# RPL82, Large ribosomal subunit protein eL8A, Candida albicans [A0A1D8PF11]

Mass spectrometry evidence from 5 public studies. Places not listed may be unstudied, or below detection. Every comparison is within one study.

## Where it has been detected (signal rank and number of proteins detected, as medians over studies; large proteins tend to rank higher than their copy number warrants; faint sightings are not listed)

- cultured cells	rank 880 of 3600 (3 studies, 540 to 1200)
- bone marrow-derived macrophages (Mus musculus with Candida albicans)	rank 4100 of 9300 (1 study)

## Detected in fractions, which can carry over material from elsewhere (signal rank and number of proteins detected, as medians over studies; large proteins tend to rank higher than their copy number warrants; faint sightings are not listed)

- cultured cells, mitochondria	rank 500 of 2000 (1 study)

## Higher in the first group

- Candida albicans cells; 60 min copper stress vs before copper, wild type: 2.2x (n=2)